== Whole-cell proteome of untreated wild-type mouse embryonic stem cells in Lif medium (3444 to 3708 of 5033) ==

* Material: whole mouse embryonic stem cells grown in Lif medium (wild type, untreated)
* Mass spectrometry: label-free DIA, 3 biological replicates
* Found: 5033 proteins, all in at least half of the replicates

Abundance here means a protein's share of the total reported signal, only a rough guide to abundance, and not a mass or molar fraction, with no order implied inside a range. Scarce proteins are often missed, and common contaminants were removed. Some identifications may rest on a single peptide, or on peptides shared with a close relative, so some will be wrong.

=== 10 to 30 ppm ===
{"symbol": "1600014C10Rik", "accession": "A0A0U1RNT4", "protein name": "RIKEN cDNA 1600014C10 gene"}
{"symbol": "2700062C07Rik", "accession": "A0A3Q4EGR9", "protein name": "RIKEN cDNA 2700062C07 gene"}
{"symbol": "Abl2", "accession": "Q4JIM5", "protein name": "Tyrosine-protein kinase ABL2"}
{"symbol": "Acyp1", "accession": "P56376", "protein name": "Acylphosphatase-1"}
{"symbol": "Akap10", "accession": "O88845", "protein name": "A-kinase anchor protein 10, mitochondrial"}
{"symbol": "Akap8l", "accession": "Q9R0L7", "protein name": "A-kinase anchor protein 8-like"}
{"symbol": "Alkbh8", "accession": "Q80Y20", "protein name": "tRNA (carboxymethyluridine(34)-5-O)-methyltransferase ALKBH8"}
{"symbol": "Anapc10", "accession": "Q8K2H6", "protein name": "Anaphase-promoting complex subunit 10"}
{"symbol": "Ankfy1", "accession": "Q810B6", "protein name": "Rabankyrin-5"}
{"symbol": "Ankrd10", "accession": "Q99LW0", "protein name": "Ankyrin repeat domain-containing protein 10"}
{"symbol": "Appbp2", "accession": "Q9DAX9", "protein name": "Amyloid protein-binding protein 2"}
{"symbol": "Arap1", "accession": "Q4LDD4", "protein name": "Arf-GAP with Rho-GAP domain, ANK repeat and PH domain-containing protein 1"}
{"symbol": "Arg1", "accession": "Q61176", "protein name": "Arginase-1"}
{"symbol": "Arhgap17", "accession": "Q3UIA2", "protein name": "Rho GTPase-activating protein 17"}
{"symbol": "Arhgap35", "accession": "Q91YM2", "protein name": "Rho GTPase-activating protein 35"}
{"symbol": "Arhgap4", "accession": "B1AUX5", "protein name": "Rho GTPase activating protein 4"}
{"symbol": "Arhgap8", "accession": "Q9CXP4", "protein name": "Rho GTPase-activating protein 8"}
{"symbol": "Asdurf", "accession": "A0A494BB10", "protein name": "Asnsd1 upstream reading frame"}
{"symbol": "Atad2b", "accession": "E9Q166", "protein name": "ATPase family, AAA domain containing 2B"}
{"symbol": "Atp6ap2", "accession": "Q9CYN9", "protein name": "Renin receptor"}
{"symbol": "Blvrb", "accession": "Q923D2", "protein name": "Flavin reductase (NADPH)"}
{"symbol": "Brd3", "accession": "Q8K2F0", "protein name": "Bromodomain-containing protein 3"}
{"symbol": "Bud13", "accession": "Q8R149", "protein name": "BUD13 homolog"}
{"symbol": "Caap1", "accession": "Q8VDY9", "protein name": "Caspase activity and apoptosis inhibitor 1"}
{"symbol": "Calcoco1", "accession": "Q8CGU1", "protein name": "Calcium-binding and coiled-coil domain-containing protein 1"}
{"symbol": "Cbfb", "accession": "Q08024", "protein name": "Core-binding factor subunit beta"}
{"symbol": "Ccdc137", "accession": "Q8R0K4", "protein name": "Coiled-coil domain-containing protein 137"}
{"symbol": "Ccnt1", "accession": "Q9QWV9", "protein name": "Cyclin-T1"}
{"symbol": "Cdc26", "accession": "Q99JP4", "protein name": "Anaphase-promoting complex subunit CDC26"}
{"symbol": "Cdc6", "accession": "O89033", "protein name": "Cell division control protein 6 homolog"}
{"symbol": "Cdv3", "accession": "Q4VAA2", "protein name": "Protein CDV3"}
{"symbol": "Cenpa", "accession": "O35216", "protein name": "Histone H3-like centromeric protein A"}
{"symbol": "Cenpf", "accession": "E9Q3P4", "protein name": "Centromere protein F"}
{"symbol": "Cenpq", "accession": "Q9CPQ5", "protein name": "Centromere protein Q"}
{"symbol": "Cep131", "accession": "Q62036", "protein name": "Centrosomal protein of 131 kDa"}
{"symbol": "Cers5", "accession": "Q9D6K9", "protein name": "Ceramide synthase 5"}
{"symbol": "Cert1", "accession": "Q9EQG9", "protein name": "Ceramide transfer protein"}
{"symbol": "Chaf1a", "accession": "Q9QWF0", "protein name": "Chromatin assembly factor 1 subunit A"}
{"symbol": "Chchd1", "accession": "Q9CQA6", "protein name": "Small ribosomal subunit protein mS37"}
{"symbol": "Chtop", "accession": "Q9CY57", "protein name": "Chromatin target of PRMT1 protein"}
{"symbol": "Chuk", "accession": "Q60680", "protein name": "Inhibitor of nuclear factor kappa-B kinase subunit alpha"}
{"symbol": "Clk3", "accession": "O35492", "protein name": "Dual specificity protein kinase CLK3"}
{"symbol": "Cmtr1", "accession": "Q9DBC3", "protein name": "Cap-specific mRNA (nucleoside-2'-O-)-methyltransferase 1"}
{"symbol": "Cnpy3", "accession": "Q9DAU1", "protein name": "Protein canopy homolog 3"}
{"symbol": "Commd10", "accession": "Q8JZY2", "protein name": "COMM domain-containing protein 10"}
{"symbol": "Coprs", "accession": "Q9CQ13", "protein name": "Coordinator of PRMT5 and differentiation stimulator"}
{"symbol": "Coq5", "accession": "Q9CXI0", "protein name": "2-methoxy-6-polyprenyl-1,4-benzoquinol methylase, mitochondrial"}
{"symbol": "Cox11", "accession": "Q6P8I6", "protein name": "Cytochrome c oxidase assembly protein COX11, mitochondrial"}
{"symbol": "Cpox", "accession": "P36552", "protein name": "Oxygen-dependent coproporphyrinogen-III oxidase, mitochondrial"}
{"symbol": "Csnk1e", "accession": "Q9JMK2", "protein name": "Casein kinase I isoform epsilon"}
{"symbol": "Ctc1", "accession": "Q5SUQ9", "protein name": "CST complex subunit CTC1"}
{"symbol": "Cuta", "accession": "Q9CQ89", "protein name": "Protein CutA"}
{"symbol": "Cwf19l2", "accession": "Q8BG79", "protein name": "CWF19-like protein 2"}
{"symbol": "Cyp20a1", "accession": "Q8BKE6", "protein name": "Cytochrome P450 20A1"}
{"symbol": "Dcaf4", "accession": "A0A1Y7VNZ0", "protein name": "DDB1- and CUL4-associated factor 4"}
{"symbol": "Ddx11", "accession": "Q6AXC6", "protein name": "ATP-dependent DNA helicase DDX11"}
{"symbol": "Dhx35", "accession": "A2ACQ1", "protein name": "Probable ATP-dependent RNA helicase DHX35"}
{"symbol": "Dnd1", "accession": "Q6VY05", "protein name": "Dead end protein homolog 1"}
{"symbol": "Drosha", "accession": "Q5HZJ0", "protein name": "Ribonuclease 3"}
{"symbol": "DSCC1", "accession": "Q14AI0", "protein name": "Sister chromatid cohesion protein DCC1"}
{"symbol": "Dst", "accession": "Q91ZU6", "protein name": "Dystonin"}
{"symbol": "Dym", "accession": "Q8CHY3", "protein name": "Dymeclin"}
{"symbol": "Dyrk1a", "accession": "Q61214", "protein name": "Dual specificity tyrosine-phosphorylation-regulated kinase 1A"}
{"symbol": "Eapp", "accession": "Q5BU09", "protein name": "E2F-associated phosphoprotein"}
{"symbol": "Ech1", "accession": "O35459", "protein name": "Delta(3,5)-Delta(2,4)-dienoyl-CoA isomerase, mitochondrial"}
{"symbol": "Eef1akmt4-Ece2/Eef1akmt4", "accession": "P0DPD9", "protein name": "EEF1AKMT4-ECE2 readthrough transcript protein"}
{"symbol": "Eipr1", "accession": "Q8K0G5", "protein name": "EARP and GARP complex-interacting protein 1"}
{"symbol": "Elmo1", "accession": "Q8BPU7", "protein name": "Engulfment and cell motility protein 1"}
{"symbol": "Emc4", "accession": "Q9CZX9", "protein name": "ER membrane protein complex subunit 4"}
{"symbol": "Enox1", "accession": "Q8BHR2", "protein name": "Ecto-NOX disulfide-thiol exchanger 1"}
{"symbol": "Esyt1", "accession": "Q3U7R1", "protein name": "Extended synaptotagmin-1"}
{"symbol": "Exoc1", "accession": "Q8R3S6", "protein name": "Exocyst complex component 1"}
{"symbol": "Exosc5", "accession": "Q9CRA8", "protein name": "Exosome complex component RRP46"}
{"symbol": "Fat1", "accession": "A0A087WRT4", "protein name": "FAT atypical cadherin 1"}
{"symbol": "Fbxo30", "accession": "Q8BJL1", "protein name": "F-box only protein 30"}
{"symbol": "Gemin6", "accession": "Q9CX53", "protein name": "Gem-associated protein 6"}
{"symbol": "Gemin7", "accession": "Q9CWY4", "protein name": "Gem-associated protein 7"}
{"symbol": "Gga3", "accession": "Q8BMI3", "protein name": "ADP-ribosylation factor-binding protein GGA3"}
{"symbol": "Glipr2", "accession": "Q9CYL5", "protein name": "Golgi-associated plant pathogenesis-related protein 1"}
{"symbol": "Gmeb1", "accession": "Q9JL60", "protein name": "Glucocorticoid modulatory element-binding protein 1"}
{"symbol": "Gnpda2", "accession": "Q9CRC9", "protein name": "Glucosamine-6-phosphate deaminase 2"}
{"symbol": "Golm1", "accession": "Q91XA2", "protein name": "Golgi membrane protein 1"}
{"symbol": "Gon4l", "accession": "Q9DB00", "protein name": "GON-4-like protein"}
{"symbol": "Gpx7", "accession": "Q99LJ6", "protein name": "Glutathione peroxidase 7"}
{"symbol": "Grtp1", "accession": "Q9D3N8", "protein name": "Growth hormone-regulated TBC protein 1"}
{"symbol": "Gstz1", "accession": "Q9WVL0", "protein name": "Maleylacetoacetate isomerase"}
{"symbol": "Gtf2f1", "accession": "Q3THK3", "protein name": "General transcription factor IIF subunit 1"}
{"symbol": "Gtf2h1", "accession": "Q9DBA9", "protein name": "General transcription factor IIH subunit 1"}
{"symbol": "Gtf3c1", "accession": "Q8K284", "protein name": "General transcription factor 3C polypeptide 1"}
{"symbol": "Hacd3", "accession": "Q8K2C9", "protein name": "Very-long-chain (3R)-3-hydroxyacyl-CoA dehydratase 3"}
{"symbol": "Haus5", "accession": "Q9D786", "protein name": "HAUS augmin-like complex subunit 5"}
{"symbol": "Hectd3", "accession": "Q3U487", "protein name": "E3 ubiquitin-protein ligase HECTD3"}
{"symbol": "Hgs", "accession": "Q99LI8", "protein name": "Hepatocyte growth factor-regulated tyrosine kinase substrate"}
{"symbol": "Hmgcl", "accession": "P38060", "protein name": "Hydroxymethylglutaryl-CoA lyase, mitochondrial"}
{"symbol": "Hsd17b14", "accession": "E9Q3D4", "protein name": "L-fucose dehydrogenase"}
{"symbol": "Hsd17b8", "accession": "P50171", "protein name": "(3R)-3-hydroxyacyl-CoA dehydrogenase"}
{"symbol": "Hspa2", "accession": "P17156", "protein name": "Heat shock-related 70 kDa protein 2"}
{"symbol": "Htatip2", "accession": "Q9Z2G9", "protein name": "Protein HTATIP2"}
{"symbol": "Icam1", "accession": "P13597", "protein name": "Intercellular adhesion molecule 1"}
{"symbol": "Ilkap", "accession": "Q8R0F6", "protein name": "Integrin-linked kinase-associated serine/threonine phosphatase 2C"}
{"symbol": "Irgm1", "accession": "Q60766", "protein name": "Immunity-related GTPase family M protein 1"}
{"symbol": "Kansl2", "accession": "Q8BQR4", "protein name": "KAT8 regulatory NSL complex subunit 2"}
{"symbol": "Kbtbd11", "accession": "Q8BNW9", "protein name": "Kelch repeat and BTB domain-containing protein 11"}
{"symbol": "Kdm4b", "accession": "Q91VY5", "protein name": "Lysine-specific demethylase 4B"}
{"symbol": "Kdsr", "accession": "Q6GV12", "protein name": "3-ketodihydrosphingosine reductase"}
{"symbol": "Kifap3", "accession": "P70188", "protein name": "Kinesin-associated protein 3"}
{"symbol": "Klc1", "accession": "O88447", "protein name": "Kinesin light chain 1"}
{"symbol": "Kmt2b", "accession": "O08550", "protein name": "Histone-lysine N-methyltransferase 2B"}
{"symbol": "Knstrn", "accession": "Q9D9Z1", "protein name": "Small kinetochore-associated protein"}
{"symbol": "Kti12", "accession": "Q9D1R2", "protein name": "Protein KTI12 homolog"}
{"symbol": "Ldlr", "accession": "P35951", "protein name": "Low-density lipoprotein receptor"}
{"symbol": "Leng8", "accession": "Q8CBY3", "protein name": "Leukocyte receptor cluster member 8 homolog"}
{"symbol": "Lin28b", "accession": "Q45KJ6", "protein name": "Protein lin-28 homolog B"}
{"symbol": "Lnpk", "accession": "Q7TQ95", "protein name": "Endoplasmic reticulum junction formation protein lunapark"}
{"symbol": "Lztfl1", "accession": "Q9JHQ5", "protein name": "Leucine zipper transcription factor-like protein 1"}
{"symbol": "Mageb16", "accession": "Q9CWV4", "protein name": "Melanoma-associated antigen B16"}
{"symbol": "Map3k4", "accession": "O08648", "protein name": "Mitogen-activated protein kinase kinase kinase 4"}
{"symbol": "Mapk7", "accession": "Q9WVS8", "protein name": "Mitogen-activated protein kinase 7"}
{"symbol": "Mccc1", "accession": "Q99MR8", "protein name": "Methylcrotonoyl-CoA carboxylase subunit alpha, mitochondrial"}
{"symbol": "Mcm10", "accession": "Q0VBD2", "protein name": "Protein MCM10 homolog"}
{"symbol": "Mcts2", "accession": "Q9CQ21", "protein name": "Malignant T-cell-amplified sequence 2"}
{"symbol": "Med30", "accession": "Q9CQI9", "protein name": "Mediator of RNA polymerase II transcription subunit 30"}
{"symbol": "Mettl4", "accession": "Q3U034", "protein name": "N(6)-adenine-specific methyltransferase METTL4"}
{"symbol": "Mfn1", "accession": "Q811U4", "protein name": "Mitofusin-1"}
{"symbol": "Mgmt", "accession": "P26187", "protein name": "Methylated-DNA--protein-cysteine methyltransferase"}
{"symbol": "Mis12", "accession": "Q9CY25", "protein name": "Protein MIS12 homolog"}
{"symbol": "Mki67", "accession": "E9PVX6", "protein name": "Proliferation marker protein Ki-67"}
{"symbol": "Mrpl20", "accession": "Q9CQL4", "protein name": "Large ribosomal subunit protein bL20m"}
{"symbol": "Mrpl24", "accession": "Q9CQ06", "protein name": "Large ribosomal subunit protein uL24m"}
{"symbol": "Mrpl27", "accession": "Q99N92", "protein name": "Large ribosomal subunit protein bL27m"}
{"symbol": "Mrpl9", "accession": "Q99N94", "protein name": "Large ribosomal subunit protein bL9m"}
{"symbol": "Msantd2", "accession": "Q6NZR2", "protein name": "Myb/SANT-like DNA-binding domain-containing protein 2"}
{"symbol": "Mtrr", "accession": "Q8C1A3", "protein name": "Methionine synthase reductase"}
{"symbol": "Nabp2", "accession": "Q8R2Y9", "protein name": "SOSS complex subunit B1"}
{"symbol": "Ncbp2as2", "accession": "A0A0J9YTR2", "protein name": "Ncbp2 antisense 2 (head to head)"}
{"symbol": "Nectin2", "accession": "P32507", "protein name": "Nectin-2"}
{"symbol": "Nefh", "accession": "P19246", "protein name": "Neurofilament heavy polypeptide"}
{"symbol": "Nemp1", "accession": "Q6ZQE4", "protein name": "Nuclear envelope integral membrane protein 1"}
{"symbol": "Nfx1", "accession": "B1AY10", "protein name": "Transcriptional repressor NF-X1"}
{"symbol": "Nipbl", "accession": "Q6KCD5", "protein name": "Nipped-B-like protein"}
{"symbol": "Nme4", "accession": "Q9WV84", "protein name": "Nucleoside diphosphate kinase, mitochondrial"}
{"symbol": "Nop9", "accession": "Q8BMC4", "protein name": "Nucleolar protein 9"}
{"symbol": "Nup210", "accession": "Q9QY81", "protein name": "Nuclear pore membrane glycoprotein 210"}
{"symbol": "Oard1", "accession": "Q8R5F3", "protein name": "ADP-ribose glycohydrolase OARD1"}
{"symbol": "Osbpl11", "accession": "Q8CI95", "protein name": "Oxysterol-binding protein-related protein 11"}
{"symbol": "Paip1", "accession": "Q8VE62", "protein name": "Polyadenylate-binding protein-interacting protein 1"}
{"symbol": "Palld", "accession": "Q9ET54", "protein name": "Palladin"}
{"symbol": "Pank4", "accession": "Q80YV4", "protein name": "4'-phosphopantetheine phosphatase"}
{"symbol": "Pask", "accession": "Q8CEE6", "protein name": "PAS domain-containing serine/threonine-protein kinase"}
{"symbol": "Patz1", "accession": "Q5NBY9", "protein name": "POZ (BTB) and AT hook-containing zinc finger 1"}
{"symbol": "Pcf11", "accession": "G3X9Z4", "protein name": "Pre-mRNA cleavage complex 2 protein Pcf11"}
{"symbol": "Pde3b/Pde3a", "accession": "Q61409", "protein name": "cGMP-inhibited 3',5'-cyclic phosphodiesterase 3B"}
{"symbol": "Pdlim5", "accession": "Q8CI51", "protein name": "PDZ and LIM domain protein 5"}
{"symbol": "Pdrg1", "accession": "P59048", "protein name": "p53 and DNA damage-regulated protein 1"}
{"symbol": "Pdxk", "accession": "Q8K183", "protein name": "Pyridoxal kinase"}
{"symbol": "Pex14", "accession": "Q9R0A0", "protein name": "Peroxisomal membrane protein PEX14"}
{"symbol": "Pgm1", "accession": "Q9D0F9", "protein name": "Phosphoglucomutase-1"}
{"symbol": "Pgs1", "accession": "Q8BHF7", "protein name": "CDP-diacylglycerol--glycerol-3-phosphate 3-phosphatidyltransferase, mitochondrial"}
{"symbol": "Phactr4", "accession": "Q501J7", "protein name": "Phosphatase and actin regulator 4"}
{"symbol": "Phf8", "accession": "Q80TJ7", "protein name": "Histone lysine demethylase PHF8"}
{"symbol": "Pi4kb", "accession": "Q8BKC8", "protein name": "Phosphatidylinositol 4-kinase beta"}
{"symbol": "Pik3c3", "accession": "Q6PF93", "protein name": "Phosphatidylinositol 3-kinase catalytic subunit type 3"}
{"symbol": "Pim2", "accession": "Q62070", "protein name": "Serine/threonine-protein kinase pim-2"}
{"symbol": "Pip4k2b", "accession": "Q80XI4", "protein name": "Phosphatidylinositol 5-phosphate 4-kinase type-2 beta"}
{"symbol": "Pkp4", "accession": "Q68FH0", "protein name": "Plakophilin-4"}
{"symbol": "Pof1b", "accession": "Q8K4L4", "protein name": "Protein POF1B"}
{"symbol": "Pole4", "accession": "Q9CQ36", "protein name": "DNA polymerase epsilon subunit 4"}
{"symbol": "Polrmt", "accession": "Q8BKF1", "protein name": "DNA-directed RNA polymerase, mitochondrial"}
{"symbol": "Ppil2", "accession": "Q9D787", "protein name": "RING-type E3 ubiquitin-protein ligase PPIL2"}
{"symbol": "Ppp1r12c", "accession": "Q3UMT1", "protein name": "Protein phosphatase 1 regulatory subunit 12C"}
{"symbol": "Ppp1r18", "accession": "Q8BQ30", "protein name": "Phostensin"}
{"symbol": "Ppp6r1", "accession": "Q7TSI3", "protein name": "Serine/threonine-protein phosphatase 6 regulatory subunit 1"}
{"symbol": "Prkra", "accession": "Q9WTX2", "protein name": "Interferon-inducible double-stranded RNA-dependent protein kinase activator A"}
{"symbol": "Prodh", "accession": "Q9WU79", "protein name": "Proline dehydrogenase 1, mitochondrial"}
{"symbol": "Prpsap1", "accession": "Q9D0M1", "protein name": "Phosphoribosyl pyrophosphate synthase-associated protein 1"}
{"symbol": "Psmg4", "accession": "P0C7N9", "protein name": "Proteasome assembly chaperone 4"}
{"symbol": "Ptbp2", "accession": "Q91Z31", "protein name": "Polypyrimidine tract-binding protein 2"}
{"symbol": "Pum2", "accession": "Q80U58", "protein name": "Pumilio homolog 2"}
{"symbol": "Q80WR5", "accession": "Q80WR5", "protein name": "UPF0688 protein C1orf174 homolog"}
{"symbol": "QNG1", "accession": "G3X8U3", "protein name": "Queuosine 5'-phosphate N-glycosylase/hydrolase"}
{"symbol": "Qrsl1", "accession": "Q9CZN8", "protein name": "Glutamyl-tRNA(Gln) amidotransferase subunit A, mitochondrial"}
{"symbol": "Rabl6", "accession": "Q5U3K5", "protein name": "Rab-like protein 6"}
{"symbol": "Rad54l2", "accession": "Q99NG0", "protein name": "Helicase ARIP4"}
{"symbol": "Ralbp1", "accession": "Q62172", "protein name": "RalA-binding protein 1"}
{"symbol": "Rbm12b2", "accession": "Q66JV4", "protein name": "RNA-binding protein 12B-B"}
{"symbol": "Rbm33", "accession": "Q9CXK9", "protein name": "RNA-binding protein 33"}
{"symbol": "Rbm47", "accession": "Q91WT8", "protein name": "RNA-binding protein 47"}
{"symbol": "Rbmx2", "accession": "Q8R0F5", "protein name": "RNA-binding motif protein, X-linked 2"}
{"symbol": "Rhpn2", "accession": "Q8BWR8", "protein name": "Rhophilin-2"}
{"symbol": "Rnf138", "accession": "Q9CQE0", "protein name": "E3 ubiquitin-protein ligase RNF138"}
{"symbol": "Rnf7", "accession": "Q9WTZ1", "protein name": "RING-box protein 2"}
{"symbol": "Rpl11", "accession": "Q9CXW4", "protein name": "Large ribosomal subunit protein uL5"}
{"symbol": "Rpp25", "accession": "Q91WE3", "protein name": "Ribonuclease P protein subunit p25"}
{"symbol": "Rptor", "accession": "Q8K4Q0", "protein name": "Regulatory-associated protein of mTOR"}
{"symbol": "Rragc", "accession": "Q99K70", "protein name": "Ras-related GTP-binding protein C"}
{"symbol": "S100a4", "accession": "P07091", "protein name": "Protein S100-A4"}
{"symbol": "Sash1", "accession": "P59808", "protein name": "SAM and SH3 domain-containing protein 1"}
{"symbol": "Scfd2", "accession": "Q8BTY8", "protein name": "Sec1 family domain-containing protein 2"}
{"symbol": "Scml2", "accession": "B1AVB3", "protein name": "Scm polycomb group protein like 2"}
{"symbol": "Scrn2", "accession": "Q8VCA8", "protein name": "Secernin-2"}
{"symbol": "Serpinb9b", "accession": "Q9DAV6", "protein name": "R86"}
{"symbol": "Sesn2", "accession": "P58043", "protein name": "Sestrin-2"}
{"symbol": "Sez6l2", "accession": "Q4V9Z5", "protein name": "Seizure 6-like protein 2"}
{"symbol": "Sh2b1", "accession": "Q91ZM2", "protein name": "SH2B adapter protein 1"}
{"symbol": "Slc20a2", "accession": "Q80UP8", "protein name": "Sodium-dependent phosphate transporter 2"}
{"symbol": "Slc27a2", "accession": "O35488", "protein name": "Long-chain fatty acid transport protein 2"}
{"symbol": "Slc44a2", "accession": "Q8BY89", "protein name": "Choline transporter-like protein 2"}
{"symbol": "Slc7a1", "accession": "Q09143", "protein name": "High affinity cationic amino acid transporter 1"}
{"symbol": "Slmap", "accession": "Q3URD3", "protein name": "Sarcolemmal membrane-associated protein"}
{"symbol": "Sltm", "accession": "Q8CH25", "protein name": "SAFB-like transcription modulator"}
{"symbol": "Smap2", "accession": "Q7TN29", "protein name": "Stromal membrane-associated protein 2"}
{"symbol": "Smg7", "accession": "Q5RJH6", "protein name": "Nonsense-mediated mRNA decay factor SMG7"}
{"symbol": "Smg8", "accession": "Q8VE18", "protein name": "Nonsense-mediated mRNA decay factor SMG8"}
{"symbol": "Snupn", "accession": "Q80W37", "protein name": "Snurportin-1"}
{"symbol": "Snx1", "accession": "Q9WV80", "protein name": "Sorting nexin-1"}
{"symbol": "Spats2", "accession": "Q8K1N4", "protein name": "Spermatogenesis-associated serine-rich protein 2"}
{"symbol": "Spcs3", "accession": "Q6ZWQ7", "protein name": "Signal peptidase complex subunit 3"}
{"symbol": "Spice1", "accession": "Q8C804", "protein name": "Spindle and centriole-associated protein 1"}
{"symbol": "Src", "accession": "P05480", "protein name": "Proto-oncogene tyrosine-protein kinase Src"}
{"symbol": "Stim1", "accession": "P70302", "protein name": "Stromal interaction molecule 1"}
{"symbol": "Stn1", "accession": "Q8K2X3", "protein name": "CST complex subunit STN1"}
{"symbol": "Szrd1", "accession": "Q6NXN1", "protein name": "SUZ RNA-binding domain-containing"}
{"symbol": "Taf1b", "accession": "P97358", "protein name": "TATA box-binding protein-associated factor RNA polymerase I subunit B"}
{"symbol": "Taf5l", "accession": "Q91WQ5", "protein name": "TAF5-like RNA polymerase II p300/CBP-associated factor-associated factor 65 kDa subunit 5L"}
{"symbol": "Taf8", "accession": "Q9EQH4", "protein name": "Transcription initiation factor TFIID subunit 8"}
{"symbol": "Tapbp", "accession": "Q9R233", "protein name": "Tapasin"}
{"symbol": "Tbc1d10b", "accession": "Q8BHL3", "protein name": "TBC1 domain family member 10B"}
{"symbol": "Tbc1d2", "accession": "B1AVH7", "protein name": "TBC1 domain family member 2A"}
{"symbol": "Tbc1d23", "accession": "Q8K0F1", "protein name": "TBC1 domain family member 23"}
{"symbol": "Tm9sf1", "accession": "Q9DBU0", "protein name": "Transmembrane 9 superfamily member 1"}
{"symbol": "Tor1aip2", "accession": "Q8BYU6", "protein name": "Torsin-1A-interacting protein 2"}
{"symbol": "Trappc1", "accession": "Q5NCF2", "protein name": "Trafficking protein particle complex subunit 1"}
{"symbol": "Trappc3", "accession": "O55013", "protein name": "Trafficking protein particle complex subunit 3"}
{"symbol": "Trim2", "accession": "Q9ESN6", "protein name": "Tripartite motif-containing protein 2"}
{"symbol": "Trim26", "accession": "Q99PN3", "protein name": "Tripartite motif-containing protein 26"}
{"symbol": "Trim6", "accession": "Q8BGE7", "protein name": "Tripartite motif-containing protein 6"}
{"symbol": "Triml2", "accession": "A0A1B0GSQ3", "protein name": "Tripartite motif family-like 2"}
{"symbol": "Triobp", "accession": "Q99KW3", "protein name": "TRIO and F-actin-binding protein"}
{"symbol": "Trmo", "accession": "Q562D6", "protein name": "tRNA (adenine(37)-N6)-methyltransferase"}
{"symbol": "Ttf2", "accession": "Q5NC05", "protein name": "Transcription termination factor 2"}
{"symbol": "Ttk", "accession": "P35761", "protein name": "Dual specificity protein kinase TTK"}
{"symbol": "Tubgcp3", "accession": "P58854", "protein name": "Gamma-tubulin complex component 3"}
{"symbol": "Ube2j2", "accession": "Q6P073", "protein name": "Ubiquitin-conjugating enzyme E2 J2"}
{"symbol": "Ubr7", "accession": "Q8BU04", "protein name": "Putative E3 ubiquitin-protein ligase UBR7"}
{"symbol": "Upf3b", "accession": "Q3ULL6", "protein name": "UPF3 regulator of nonsense transcripts homolog B (yeast)"}
{"symbol": "Uri1", "accession": "Q3TLD5", "protein name": "Unconventional prefoldin RPB5 interactor"}
{"symbol": "Usb1", "accession": "Q91W78", "protein name": "U6 snRNA phosphodiesterase 1"}
{"symbol": "Usp32", "accession": "F8VPZ3", "protein name": "Ubiquitin carboxyl-terminal hydrolase 32"}
{"symbol": "Usp34", "accession": "Q6ZQ93", "protein name": "Ubiquitin carboxyl-terminal hydrolase 34"}
{"symbol": "Vps29", "accession": "Q9QZ88", "protein name": "Vacuolar protein sorting-associated protein 29"}
{"symbol": "Vps45", "accession": "P97390", "protein name": "Vacuolar protein sorting-associated protein 45"}
{"symbol": "Vps50", "accession": "Q8CI71", "protein name": "Syndetin"}
{"symbol": "Washc2", "accession": "Q6PGL7", "protein name": "WASH complex subunit 2"}
{"symbol": "Wdr62", "accession": "Q3U3T8", "protein name": "WD repeat-containing protein 62"}
{"symbol": "Wdr76", "accession": "A6PWY4", "protein name": "WD repeat-containing protein 76"}
{"symbol": "Wiz", "accession": "O88286", "protein name": "Protein Wiz"}
{"symbol": "Xlr5c", "accession": "Q9JJR2", "protein name": "X-linked lymphocyte-regulated protein 5C"}
{"symbol": "Xpnpep3", "accession": "B7ZMP1", "protein name": "Xaa-Pro aminopeptidase 3"}
{"symbol": "Xrn1", "accession": "P97789", "protein name": "5'-3' exoribonuclease 1"}
{"symbol": "Zc3hav1l", "accession": "Q8BFR1", "protein name": "Zinc finger CCCH-type antiviral protein 1-like"}
{"symbol": "Zdbf2", "accession": "Q5SS00", "protein name": "DBF4-type zinc finger-containing protein 2 homolog"}
{"symbol": "Zfc3h1", "accession": "B2RT41", "protein name": "Zinc finger, C3H1-type containing"}
{"symbol": "Zmym2", "accession": "Q9CU65", "protein name": "Zinc finger MYM-type protein 2"}
{"symbol": "Znf516", "accession": "Q7TSH3", "protein name": "Zinc finger protein 516"}
{"symbol": "Zw10", "accession": "O54692", "protein name": "Centromere/kinetochore protein zw10 homolog"}